yocK General stress protein 16O in Bacillus subtilis

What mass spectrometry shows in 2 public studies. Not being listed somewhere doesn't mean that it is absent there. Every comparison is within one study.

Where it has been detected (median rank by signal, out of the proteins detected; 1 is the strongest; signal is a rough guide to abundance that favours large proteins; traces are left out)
* pellicle biofilm | no. 1000 of 2500 (1 study)

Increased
* 3% ethanol (60 min) vs untreated [Bacillus subtilis PY79 wild-type cells]: 57× (n=3)
* 3% ethanol (60 min) vs untreated, in stressosome deletion strain [Bacillus subtilis PY79 cells with clean deletion of rsbRA-rsbS and all other stressosome components]: quantified only in Deletion ethanol (n=3)
* 3% ethanol (60 min) vs untreated, in rsbRA/rsbS stop-codon strain [Bacillus subtilis PY79 cells with stop codons in rsbRA and rsbS and deletion of other stressosome components]: quantified only in Stop ethanol (n=3)

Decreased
* 20 h vs 8 h of biofilm growth [pellicle biofilm of Bacillus subtilis NCIB 3610]: 4.9× (n=3)
* 32 h vs 8 h of biofilm growth [pellicle biofilm of Bacillus subtilis NCIB 3610]: 2.8× (n=3)